# VIT_06s0061g00670 (Short-chain dehydrogenase/reductase), Vitis vinifera

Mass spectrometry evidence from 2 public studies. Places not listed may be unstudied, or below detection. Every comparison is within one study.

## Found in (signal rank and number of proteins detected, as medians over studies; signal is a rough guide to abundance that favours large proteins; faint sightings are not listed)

leaf petiole (Vitis vinifera with Grapevine red blotch virus): rank 2600 of 4000 (1 study)

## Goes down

post-veraison vs pre-veraison, in berry mesocarp of Niagara Rosada grapevine: 2.1× (n=3)
post-veraison vs veraison, in berry mesocarp of Niagara Rosada grapevine: 1.6× (n=3)